**AAC42 – DNA-directed RNA polymerase family protein, Arabidopsis thaliana [AT1G60850.1]**

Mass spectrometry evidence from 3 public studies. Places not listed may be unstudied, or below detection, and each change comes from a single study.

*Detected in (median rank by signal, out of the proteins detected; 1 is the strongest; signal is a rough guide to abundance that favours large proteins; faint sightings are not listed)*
• root | no. 2600 of 4800 (1 study)
• whole plant | no. 5300 of 10000 (1 study)

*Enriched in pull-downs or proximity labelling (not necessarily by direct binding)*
• TurboID-ROP6 pull-down vs TurboID-YFP alone, both IAA-treated, in streptavidin pull-downs from 7-day-old Arabidopsis thaliana seedlings expressing TurboID-Venus-ROP6 vs streptavidin pull-downs from 7-day-old Arabidopsis thaliana seedlings expressing TurboID-YFP: 6x (n=3)